# DLCL 18:2_18:2

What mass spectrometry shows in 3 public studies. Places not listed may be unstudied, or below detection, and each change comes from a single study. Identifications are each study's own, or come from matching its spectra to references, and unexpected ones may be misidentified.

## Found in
- brown adipose tissue (Mus musculus) | 1 study
- feces (Mus musculus) | 1 study
- small intestine (Mus musculus) | 1 study
- liver (Mus musculus) | 1 study
- liver tumor (Mus musculus) | 1 study

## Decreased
- lauric acid-rich diet vs normal chow, both with vehicle — plasma of female mice with experimental autoimmune encephalomyelitis — 3.6x (n=9)
- Fads2 knockout vs wild type — brown adipose tissue of 8-10 week old male C57BL/6J mice — 9.2x (n=3)